SES1 – Serine--tRNA ligase, cytoplasmic in Saccharomyces cerevisiae

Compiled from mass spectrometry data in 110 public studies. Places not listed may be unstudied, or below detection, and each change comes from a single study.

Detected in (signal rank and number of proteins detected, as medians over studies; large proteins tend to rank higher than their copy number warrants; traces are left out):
cultured cells — rank 180 of 2800 (97 studies, middle half 120 to 240)
colonies — rank 180 of 2500 (1 study)
meiotic cells — rank 260 of 2600 (1 study)
yeast bread (Triticum aestivum with Saccharomyces cerevisiae) — rank 630 of 1400 (1 study)

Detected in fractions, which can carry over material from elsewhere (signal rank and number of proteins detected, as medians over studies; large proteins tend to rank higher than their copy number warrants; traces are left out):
cultured cells, soluble fraction — rank 130 of 2200 (4 studies, 73 to 170)
cultured cells, cytosol — rank 150 of 2600 (1 study)
cultured cells, insoluble fraction — rank 190 of 3000 (2 studies, 160 to 210)
cultured cells, monosome fraction F1 — rank 170 of 1000 (1 study)
cultured cells, chromatin — rank 350 of 4300 (2 studies, 310 to 400)
cultured cells, polysome fraction F2 (disomes) — rank 180 of 920 (1 study)
cultured cells, polysome fraction F3 — rank 180 of 840 (1 study)
cultured cells, polysome fraction F4 — rank 180 of 810 (1 study)
cultured cells, 12,000 g pellet — rank 410 of 3600 (1 study)
cultured cells, heavy polysome fraction F5 — rank 180 of 680 (1 study)
cultured cells, 24,000 g pellet — rank 400 of 3400 (1 study)
cultured cells, nucleus — rank 410 of 3400 (2 studies, 360 to 470)
cultured cells, 3,000 g pellet — rank 480 of 3900 (1 study)
cultured cells, 1,000 g pellet — rank 490 of 3900 (1 study)
cultured cells, 6,000 g pellet — rank 540 of 4000 (1 study)
cultured cells, ribosomes — rank 480 of 1900 (1 study)
cultured cells, 78,000 g pellet — rank 710 of 2800 (1 study)
cultured cells, mitochondria — rank 810 of 3300 (2 studies, 600 to 1000)

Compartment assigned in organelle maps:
cytosol — yeast cells

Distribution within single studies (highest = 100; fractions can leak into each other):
fractions of cultured cells: whole 100, crude membranes 12, carbonate-washed membranes 8, ER membranes, Rtn1 immunoisolation 8
fractions of cultured cells: 100 kDa filter retentate 100, 50 kDa filter retentate 32, 30 kDa filter retentate 13
fractions of cultured cells: cytosol 100, 3,000 g pellet 25, 1,000 g pellet 24, 6,000 g pellet 19, down to 78,000 g pellet 7

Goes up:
nitrogen limitation (C/N 50) vs carbon limitation, in Saccharomyces cerevisiae chemostat cultures at dilution rate 0.2 per hour: 1.6× (n=2)
desiccated and rehydrated soluble fraction vs total lysate, in clarified lysate of Saccharomyces cerevisiae BY4742 cells from log-phase culture: 1.9× (n=3)

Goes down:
tunicamycin (4 h) vs untreated, in wild-type Saccharomyces cerevisiae cells grown in SCD medium: 1.6× (n=4)

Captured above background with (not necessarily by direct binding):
HA-PUB1 mutant N pull-down vs background control pull-down, in anti-HA pull-downs from Saccharomyces cerevisiae cell lysates: 3.9× (n=5)

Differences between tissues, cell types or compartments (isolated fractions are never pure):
pellet vs supernatant fraction, unstressed, in high-speed sedimentation fractions of cross-linked lysate of Saccharomyces cerevisiae cells expressing Myc-tagged Tpk3: 62× lower (n=3)
Elo3-isolated ER membranes vs whole cell lysate, in Saccharomyces cerevisiae cells expressing Elo3 bait grown in SCD complete medium: 8.2× lower (n=3)
Rtn1-isolated ER membranes vs whole cell lysate, in Saccharomyces cerevisiae cells expressing Rtn1 bait grown in SCD complete medium: 7.4× lower (n=3)

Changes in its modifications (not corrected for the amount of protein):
S74 phosphorylation (P07284): PKA inhibitor vs untreated, under heat shock, in Saccharomyces cerevisiae cells grown in SD medium: 4.1× lower (n=3)
S74 phosphorylation (P07284): heat shock vs exponential growth, both untreated, in Saccharomyces cerevisiae cells grown in SD medium: quantified only in heat shock untreated (n=3)